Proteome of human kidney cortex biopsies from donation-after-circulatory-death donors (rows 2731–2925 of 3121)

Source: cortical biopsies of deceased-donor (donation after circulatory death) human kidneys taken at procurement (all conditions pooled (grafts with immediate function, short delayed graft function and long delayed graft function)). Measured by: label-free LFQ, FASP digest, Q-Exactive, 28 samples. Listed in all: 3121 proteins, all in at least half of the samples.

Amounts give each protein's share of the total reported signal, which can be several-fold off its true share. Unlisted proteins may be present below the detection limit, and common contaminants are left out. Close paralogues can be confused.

EXOC4 (Exocyst complex component 4): 6.4 ppm, detected in 20 of 28; MRC1 (Macrophage mannose receptor 1): 6.4 ppm, detected in 17 of 28; TUBB4A (Tubulin beta-4A chain): 6.4 ppm, detected in 17 of 28; P4HA1 (Prolyl 4-hydroxylase subunit alpha-1): 6.4 ppm, detected in 18 of 28; MTPAP (Poly(A) RNA polymerase, mitochondrial): 6.4 ppm, detected in 22 of 28; KPNA3 (Importin subunit alpha-4): 6.3 ppm, detected in 26 of 28; EIF2AK2 (Interferon-induced, double-stranded RNA-activated protein kinase): 6.3 ppm, detected in 27 of 28; MTOR (Serine/threonine-protein kinase mTOR): 6.3 ppm, detected in 19 of 28; ITPR2 (Inositol 1,4,5-trisphosphate-gated calcium channel ITPR2): 6.3 ppm, detected in 25 of 28; FOLR1 (Folate receptor alpha): 6.3 ppm, detected in 25 of 28; MAPK14 (Mitogen-activated protein kinase 14): 6.3 ppm, detected in 23 of 28; TRIM2 (Tripartite motif-containing protein 2): 6.3 ppm, detected in 23 of 28; GAR1 (H/ACA ribonucleoprotein complex subunit 1): 6.3 ppm, detected in 23 of 28; GET4 (Golgi to ER traffic protein 4 homolog): 6.3 ppm, detected in 27 of 28; SDF4 (45 kDa calcium-binding protein): 6.2 ppm; TFB2M (Dimethyladenosine transferase 2, mitochondrial): 6.2 ppm, detected in 26 of 28; ARRB1 (Beta-arrestin-1): 6.2 ppm, detected in 18 of 28; NT5C3A (Cytosolic 5'-nucleotidase 3A): 6.1 ppm, detected in 15 of 28; MRPL40 (Large ribosomal subunit protein mL40): 6.1 ppm, detected in 16 of 28; LYRM4 (LYR motif-containing protein 4): 6.1 ppm, detected in 21 of 28; MRPL52 (Large ribosomal subunit protein mL52): 6.1 ppm, detected in 20 of 28; APPL2 (DCC-interacting protein 13-beta): 6 ppm, detected in 25 of 28; IFI16 (Gamma-interferon-inducible protein 16): 6 ppm, detected in 22 of 28; TBCD (Tubulin-specific chaperone D): 6 ppm, detected in 23 of 28; COX15 (Heme A synthase COX15): 6 ppm, detected in 22 of 28; MTIF3 (Translation initiation factor IF-3, mitochondrial): 6 ppm, detected in 23 of 28.
SLC44A4 (Choline transporter-like protein 4): 6 ppm, detected in 20 of 28; TNKS1BP1 (182 kDa tankyrase-1-binding protein): 6 ppm, detected in 27 of 28; GIMAP4 (GTPase IMAP family member 4): 6 ppm, detected in 27 of 28; PDCD4 (Programmed cell death protein 4): 6 ppm, detected in 25 of 28; ATP11A (Phospholipid-transporting ATPase IH): 6 ppm, detected in 21 of 28; MRPL47 (Large ribosomal subunit protein uL29m): 6 ppm, detected in 21 of 28; OVCA2 (Esterase OVCA2): 5.9 ppm, detected in 27 of 28; IGHV1-3/IGHV1-69D/IGHV1-46/… (Immunoglobulin heavy variable 1-3): 5.9 ppm, detected in 18 of 28; CKAP5 (Cytoskeleton-associated protein 5): 5.9 ppm, detected in 27 of 28; UBE4A (Ubiquitin conjugation factor E4 A): 5.9 ppm, detected in 24 of 28; LPCAT2 (Lysophosphatidylcholine acyltransferase 2): 5.9 ppm, detected in 19 of 28; MRPL22 (Large ribosomal subunit protein uL22m): 5.9 ppm, detected in 25 of 28; HSPE1-MOB4 (10 kDa heat shock protein, mitochondrial): 5.9 ppm, detected in 22 of 28; IDI1 (Isopentenyl-diphosphate Delta-isomerase 1): 5.8 ppm, detected in 26 of 28; KLHDC7A (Kelch domain-containing protein 7A): 5.8 ppm, detected in 26 of 28; PADI2 (Protein-arginine deiminase type-2): 5.8 ppm, detected in 22 of 28; CYFIP1 (Cytoplasmic FMR1-interacting protein 1): 5.8 ppm, detected in 24 of 28; MAP2K1 (Dual specificity mitogen-activated protein kinase kinase 1): 5.8 ppm, detected in 21 of 28; MTFP1 (Mitochondrial fission process protein 1): 5.7 ppm, detected in 21 of 28; NEXN (Nexilin): 5.7 ppm, detected in 23 of 28; FUCA2 (Plasma alpha-L-fucosidase): 5.7 ppm, detected in 24 of 28; SUPV3L1 (ATP-dependent RNA helicase SUPV3L1, mitochondrial): 5.7 ppm, detected in 23 of 28; MFGE8 (Lactadherin): 5.7 ppm, detected in 25 of 28; SDCBP (Syntenin-1): 5.7 ppm, detected in 17 of 28; RAB11FIP3 (Rab11 family-interacting protein 3): 5.6 ppm, detected in 23 of 28; SLC44A1 (Choline transporter-like protein 1): 5.6 ppm, detected in 21 of 28.
VAMP7 (Vesicle-associated membrane protein 7): 5.6 ppm, detected in 22 of 28; C1R (Complement C1r subcomponent): 5.6 ppm, detected in 19 of 28; ARMCX3 (Armadillo repeat-containing X-linked protein 3): 5.6 ppm, detected in 17 of 28; SAFB (Scaffold attachment factor B1): 5.6 ppm, detected in 20 of 28; TCEAL3/TCEAL6/TCEAL5 (Transcription elongation factor A protein-like 3): 5.5 ppm, detected in 17 of 28; FKBP15 (FK506-binding protein 15): 5.5 ppm, detected in 25 of 28; PCTP (Phosphatidylcholine transfer protein): 5.5 ppm, detected in 24 of 28; RELCH (RAB11-binding protein RELCH): 5.5 ppm, detected in 27 of 28; TOMM34 (Mitochondrial import receptor subunit TOM34): 5.5 ppm, detected in 23 of 28; PTPMT1 (Phosphatidylglycerophosphatase and protein-tyrosine phosphatase 1): 5.5 ppm, detected in 22 of 28; LGALSL (Galectin-related protein): 5.5 ppm, detected in 25 of 28; VPS13C (Intermembrane lipid transfer protein VPS13C): 5.4 ppm, detected in 21 of 28; NUP155 (Nuclear pore complex protein Nup155): 5.4 ppm, detected in 14 of 28; HSPBP1 (Hsp70-binding protein 1): 5.4 ppm, detected in 23 of 28; DENND10/DENND10P1 (DENN domain-containing protein 10): 5.4 ppm, detected in 19 of 28; DDX19B/DDX19A (ATP-dependent RNA helicase DDX19B): 5.4 ppm, detected in 23 of 28; ATOX1 (Copper transport protein ATOX1): 5.4 ppm, detected in 21 of 28; WDR11 (WD repeat-containing protein 11): 5.4 ppm, detected in 20 of 28; GALC (Galactocerebrosidase): 5.3 ppm, detected in 18 of 28; STAM (Signal transducing adapter molecule 1): 5.3 ppm, detected in 18 of 28; MRPS10 (Small ribosomal subunit protein uS10m): 5.3 ppm, detected in 16 of 28; BROX (BRO1 domain-containing protein BROX): 5.3 ppm, detected in 20 of 28; SH3GLB2 (Endophilin-B2): 5.2 ppm, detected in 25 of 28; TREH (Trehalase): 5.2 ppm, detected in 21 of 28; GIGYF2 (GRB10-interacting GYF protein 2): 5.2 ppm, detected in 19 of 28; MYO5B (Unconventional myosin-Vb): 5.2 ppm, detected in 20 of 28.
PRPF6 (Pre-mRNA-processing factor 6): 5.2 ppm, detected in 24 of 28; SLC26A1 (Sulfate anion transporter 1): 5.2 ppm, detected in 16 of 28; ACBD5 (Acyl-CoA-binding domain-containing protein 5): 5.2 ppm, detected in 14 of 28; COPG2 (Coatomer subunit gamma-2): 5.2 ppm, detected in 24 of 28; PPP2R5C (Serine/threonine-protein phosphatase 2A 56 kDa regulatory subunit gamma isoform): 5.1 ppm, detected in 22 of 28; GOLM1 (Golgi membrane protein 1): 5.1 ppm, detected in 25 of 28; QKI (KH domain-containing RNA-binding protein QKI): 5.1 ppm, detected in 21 of 28; JCHAIN (Immunoglobulin J chain): 5.1 ppm, detected in 24 of 28; SPRYD7 (SPRY domain-containing protein 7): 5.1 ppm, detected in 24 of 28; PFDN1 (Prefoldin subunit 1): 5.1 ppm, detected in 27 of 28; ATP2B4 (Plasma membrane calcium-transporting ATPase 4): 5.1 ppm, detected in 21 of 28; TMEM65 (Transmembrane protein 65): 5.1 ppm, detected in 22 of 28; CETN2 (Centrin-2): 5.1 ppm, detected in 22 of 28; IDNK (Probable gluconokinase): 5.1 ppm, detected in 21 of 28; SART3 (Spliceosome associated factor 3, U4/U6 recycling protein): 5.1 ppm, detected in 16 of 28; FOXRED1 (FAD-dependent oxidoreductase domain-containing protein 1): 5 ppm, detected in 22 of 28; RNF213 (E3 ubiquitin-protein ligase RNF213): 5 ppm, detected in 25 of 28; SLC2A1 (Solute carrier family 2, facilitated glucose transporter member 1): 5 ppm, detected in 22 of 28; F12 (Coagulation factor XII): 5 ppm, detected in 20 of 28; UBR4 (E3 ubiquitin-protein ligase UBR4): 5 ppm, detected in 14 of 28; CHCHD6 (MICOS complex subunit MIC25): 5 ppm, detected in 23 of 28; SCYL2 (SCY1-like protein 2): 5 ppm, detected in 25 of 28; PEX14 (Peroxisomal membrane protein PEX14): 5 ppm, detected in 23 of 28; PABPC4 (Polyadenylate-binding protein 4): 5 ppm, detected in 20 of 28; SNTB1 (Beta-1-syntrophin): 5 ppm, detected in 19 of 28; COG2 (Conserved oligomeric Golgi complex subunit 2): 4.9 ppm, detected in 23 of 28.
PRPSAP1 (Phosphoribosyl pyrophosphate synthase-associated protein 1): 4.9 ppm, detected in 22 of 28; GNB4 (Guanine nucleotide-binding protein subunit beta-4): 4.9 ppm, detected in 21 of 28; NUDT12 (NAD-capped RNA hydrolase NUDT12): 4.9 ppm, detected in 22 of 28; KDELR1/KDELR2 (ER lumen protein-retaining receptor 1): 4.9 ppm, detected in 15 of 28; CHORDC1 (Cysteine and histidine-rich domain-containing protein 1): 4.9 ppm, detected in 24 of 28; SLC16A3 (Monocarboxylate transporter 4): 4.9 ppm, detected in 16 of 28; YARS1 (Tyrosine--tRNA ligase, cytoplasmic): 4.9 ppm, detected in 20 of 28; SLC25A42 (Mitochondrial coenzyme A transporter SLC25A42): 4.9 ppm, detected in 22 of 28; MRPL18 (Large ribosomal subunit protein uL18m): 4.9 ppm, detected in 18 of 28; ARSF (Arylsulfatase F): 4.8 ppm, detected in 18 of 28; CAP2 (Adenylyl cyclase-associated protein 2): 4.8 ppm, detected in 19 of 28; PLA2G2A (Phospholipase A2, membrane associated): 4.8 ppm, detected in 24 of 28; VASN (Vasorin): 4.8 ppm, detected in 22 of 28; ANO10 (Anoctamin-10): 4.8 ppm, detected in 23 of 28; EXOC3L2 (Exocyst complex component 3-like protein 2): 4.8 ppm, detected in 26 of 28; PDLIM3 (PDZ and LIM domain protein 3): 4.8 ppm, detected in 17 of 28; FHL3 (Four and a half LIM domains protein 3): 4.8 ppm, detected in 27 of 28; LAMTOR5 (Ragulator complex protein LAMTOR5): 4.8 ppm, detected in 23 of 28; OSBPL10/OSBPL11 (Oxysterol-binding protein-related protein 10): 4.8 ppm, detected in 23 of 28; UBL5 (Ubiquitin-like protein 5): 4.8 ppm, detected in 17 of 28; TRNT1 (CCA tRNA nucleotidyltransferase 1, mitochondrial): 4.8 ppm, detected in 18 of 28; HCFC1 (Host cell factor 1): 4.8 ppm, detected in 21 of 28; STIM1 (Stromal interaction molecule 1): 4.8 ppm, detected in 25 of 28; RTN1 (Reticulon-1): 4.7 ppm, detected in 22 of 28; CUL2 (Cullin-2): 4.7 ppm, detected in 25 of 28; NUCKS1 (Nuclear ubiquitous casein and cyclin-dependent kinase substrate 1): 4.7 ppm, detected in 26 of 28.
BRCC3 (Lys-63-specific deubiquitinase BRCC36): 4.7 ppm, detected in 17 of 28; MRE11 (Double-strand break repair protein MRE11): 4.7 ppm, detected in 26 of 28; AP2S1 (AP-2 complex subunit sigma): 4.6 ppm, detected in 25 of 28; CHMP1A (Charged multivesicular body protein 1a): 4.6 ppm, detected in 17 of 28; ROCK1 (Rho-associated protein kinase 1): 4.6 ppm, detected in 17 of 28; UAP1L1 (UDP-N-acetylhexosamine pyrophosphorylase-like protein 1): 4.6 ppm, detected in 22 of 28; MATN2 (Matrilin-2): 4.5 ppm, detected in 24 of 28; FBLN1 (Fibulin-1): 4.5 ppm, detected in 20 of 28; SMIM12 (Small integral membrane protein 12): 4.5 ppm, detected in 19 of 28; SLC5A11 (Sodium/myo-inositol cotransporter 2): 4.5 ppm, detected in 21 of 28; ELAC2 (Zinc phosphodiesterase ELAC protein 2): 4.5 ppm, detected in 23 of 28; DHX29 (ATP-dependent RNA helicase DHX29): 4.5 ppm, detected in 23 of 28; CLCNKB (Chloride channel protein ClC-Kb): 4.5 ppm, detected in 17 of 28; CYBB (NADPH oxidase 2): 4.5 ppm, detected in 18 of 28; CLUH (Clustered mitochondria protein homolog): 4.5 ppm, detected in 20 of 28; SMAP1 (Stromal membrane-associated protein 1): 4.4 ppm, detected in 15 of 28; LDAH (Lipid droplet-associated hydrolase): 4.4 ppm, detected in 21 of 28; NSUN2 (RNA cytosine C(5)-methyltransferase NSUN2): 4.4 ppm, detected in 17 of 28; BABAM2 (BRISC and BRCA1-A complex member 2): 4.4 ppm, detected in 17 of 28; REN (Renin): 4.4 ppm, detected in 17 of 28; ASMTL (Probable bifunctional dTTP/UTP pyrophosphatase/methyltransferase protein): 4.4 ppm, detected in 21 of 28; PUS1 (Pseudouridylate synthase 1 homolog): 4.4 ppm, detected in 24 of 28; PRPF31 (U4/U6 small nuclear ribonucleoprotein Prp31): 4.4 ppm, detected in 23 of 28; CPOX (Oxygen-dependent coproporphyrinogen-III oxidase, mitochondrial): 4.3 ppm, detected in 23 of 28; SPG11 (Spatacsin): 4.3 ppm, detected in 20 of 28; MAP1B (Microtubule-associated protein 1B): 4.3 ppm, detected in 25 of 28.
STRN (Striatin): 4.3 ppm, detected in 14 of 28; SF3A2 (Splicing factor 3A subunit 2): 4.2 ppm, detected in 21 of 28; PLCH1 (1-phosphatidylinositol 4,5-bisphosphate phosphodiesterase eta-1): 4.2 ppm, detected in 24 of 28; RASIP1 (Ras-interacting protein 1): 4.2 ppm, detected in 25 of 28; RMDN2 (Regulator of microtubule dynamics protein 2): 4.2 ppm, detected in 20 of 28; ELMOD2 (ELMO domain-containing protein 2): 4.2 ppm, detected in 24 of 28; CLINT1 (Clathrin interactor 1): 4.2 ppm, detected in 17 of 28; VNN1 (Pantetheinase): 4.2 ppm, detected in 18 of 28; BCAP29 (B-cell receptor-associated protein 29): 4.1 ppm, detected in 16 of 28; CALD1 (Caldesmon): 4.1 ppm, detected in 24 of 28; MRPS34 (Small ribosomal subunit protein mS34): 4.1 ppm, detected in 22 of 28; C11orf52 (Uncharacterized protein C11orf52): 4.1 ppm, detected in 23 of 28; CAB39L (Calcium-binding protein 39-like): 4.1 ppm; CCDC124 (Coiled-coil domain-containing protein 124): 4.1 ppm, detected in 21 of 28; TTN (Titin): 4.1 ppm, detected in 20 of 28; PEX3 (Peroxisomal biogenesis factor 3): 4.1 ppm, detected in 21 of 28; ITSN2 (Intersectin-2): 4.1 ppm, detected in 25 of 28; SMAP (Small acidic protein): 4 ppm, detected in 14 of 28; FLNC (Filamin-C): 4 ppm, detected in 22 of 28; FKBP9 (Peptidyl-prolyl cis-trans isomerase FKBP9): 4 ppm, detected in 21 of 28; AIF1 (Allograft inflammatory factor 1): 3.9 ppm, detected in 21 of 28; SPTLC1 (Serine palmitoyltransferase 1): 3.9 ppm, detected in 23 of 28; YAP1 (Transcriptional coactivator YAP1): 3.9 ppm, detected in 16 of 28; TRIM23 (E3 ubiquitin-protein ligase TRIM23): 3.9 ppm, detected in 22 of 28; MRGPRF (Mas-related G-protein coupled receptor member F): 3.8 ppm, detected in 15 of 28; CFHR3/CFHR4 (Complement factor H-related protein 3): 3.8 ppm, detected in 20 of 28.
STAM2 (Signal transducing adapter molecule 2): 3.8 ppm, detected in 17 of 28; TMEM14C (Transmembrane protein 14C): 3.8 ppm, detected in 20 of 28; MFAP4 (Microfibril-associated glycoprotein 4): 3.8 ppm, detected in 16 of 28; FGD4 (FYVE, RhoGEF and PH domain-containing protein 4): 3.7 ppm, detected in 25 of 28; UACA (Uveal autoantigen with coiled-coil domains and ankyrin repeats): 3.7 ppm, detected in 14 of 28; SEPSECS (O-phosphoseryl-tRNA(Sec) selenium transferase): 3.7 ppm, detected in 17 of 28; PSMB10 (Proteasome subunit beta type-10): 3.7 ppm, detected in 19 of 28; SLC5A8 (Sodium-coupled monocarboxylate transporter 1): 3.7 ppm, detected in 24 of 28; EIF2B2 (Translation initiation factor eIF2B subunit beta): 3.6 ppm, detected in 19 of 28; MTREX (Exosome RNA helicase MTR4): 3.6 ppm, detected in 22 of 28; NCBP1 (Nuclear cap-binding protein subunit 1): 3.6 ppm, detected in 25 of 28; HTATSF1 (17S U2 SnRNP complex component HTATSF1): 3.6 ppm, detected in 20 of 28; PI4KA (Phosphatidylinositol 4-kinase alpha): 3.6 ppm, detected in 20 of 28.